# MGAM2 (Maltase-glucoamylase 2 (putative)), Sus scrofa [F1SRR8]

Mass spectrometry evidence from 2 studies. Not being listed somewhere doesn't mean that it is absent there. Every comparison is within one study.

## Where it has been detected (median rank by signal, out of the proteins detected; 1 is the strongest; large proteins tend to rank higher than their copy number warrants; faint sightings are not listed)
* ileal contents [#37 of 270 (1 study)]
* jejunum [#800 of 3500 (1 study)]
* duodenum [#1700 of 3500 (1 study)]
* cecum [#1900 of 3500 (1 study)]